SM 39:1

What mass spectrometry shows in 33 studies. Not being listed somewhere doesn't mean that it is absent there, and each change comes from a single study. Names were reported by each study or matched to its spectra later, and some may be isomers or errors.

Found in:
  blood plasma (Homo sapiens) [10 studies]
  blood serum (Homo sapiens) [4 studies]
  sciatic nerve (Mus musculus) [3 studies]
  blood plasma (Mus musculus) [3 studies]
  kidney (Mus musculus) [2 studies]
  retina (Mus musculus) [2 studies]
  blood plasma (Canis lupus familiaris) [1 study]
  Huh-7 Lok cells (Homo sapiens) [1 study]
  subcutaneous adipose tissue (Homo sapiens) [1 study]
  pancreatic cyst fluid (Homo sapiens) [1 study]
  skeletal muscle (Homo sapiens) [1 study]
  muscle (Homo sapiens) [1 study]
  prostate (Homo sapiens) [1 study]
  umbilical cord blood plasma (Homo sapiens) [1 study]
  cord blood plasma (Homo sapiens) [1 study]
  adipose stem cells (Homo sapiens) [1 study]
  liver (Mus musculus) [1 study]
  dorsal root ganglion (Mus musculus) [1 study]
  macrophages (Mus musculus) [1 study]
  skeletal muscle (Mus musculus) [1 study]
  lung airways (Mus musculus) [1 study]
  blood plasma (Rattus norvegicus) [1 study]
  supraspinatus muscle (Rattus norvegicus) [1 study]
  distal colon (Rattus norvegicus) [1 study]
  colon (Rattus norvegicus) [1 study]
  intestinal neoplasm (Rattus norvegicus) [1 study]

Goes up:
  high-fat diet vs control diet, at 16 weeks — blood plasma of male C57BL/6 mice — 2.7-fold (n=10)
  high-fat diet vs control diet, at 24 weeks — blood plasma of male C57BL/6 mice — 2-fold (n=8)

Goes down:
  db/db diabetic vs db/m control — blood plasma of mice — 2.7-fold (n=5)
  diet reversal to 10% fat vs continued high-fat diet, at 24 weeks — blood plasma of male C57BL/6 mice — 2-fold (n=8)
  diet reversal to 10% fat vs continued high-fat diet, both with streptozotocin, at 24 weeks — blood plasma of male C57BL/6 mice — 2.8-fold (n=9)

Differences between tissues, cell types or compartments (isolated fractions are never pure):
  cord blood vs first trimester maternal plasma — Homo sapiens — 2-fold lower (n=44)